BCC7-HA-FLAG anti-FLAG pull-down versus untagged parental control in Toxoplasma gondii tachyzoites

BCC7 is a very large (about 500 kDa), largely disordered protein of the Toxoplasma gondii basal pole. It forms a ring at the posterior end of the tachyzoite, near the myosin C motor and the edge of the inner membrane complex. Tachyzoites grown in human foreskin fibroblasts, carrying an endogenous HA-FLAG tag on BCC7 or untagged (parental RHΔku80), were extracted first with Triton X-100. The detergent-insoluble material was then solubilized with Empigen, immunoprecipitated on anti-FLAG beads and eluted with FLAG peptide.

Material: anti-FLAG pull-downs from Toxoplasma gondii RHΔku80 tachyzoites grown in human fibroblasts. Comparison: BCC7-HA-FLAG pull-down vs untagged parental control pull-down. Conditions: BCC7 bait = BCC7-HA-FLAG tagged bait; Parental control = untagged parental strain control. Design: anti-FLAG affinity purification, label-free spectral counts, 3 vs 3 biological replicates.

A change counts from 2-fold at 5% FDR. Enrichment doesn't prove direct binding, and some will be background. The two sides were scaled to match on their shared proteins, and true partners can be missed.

Of 340 proteins tested, 1 was enriched.

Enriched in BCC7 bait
TGME49_311230 (Transmembrane protein): 71x, q=0.0001.

The protein standing out is the bait itself, listed under its database annotation as a transmembrane protein (TGME49_311230, the gene encoding BCC7). Counting spectra is less sensitive than intensity-based quantification, so weaker or substoichiometric partners, such as inner membrane complex proteins, may not reach significance here. Human proteins from the host fibroblasts are present in both pull-downs.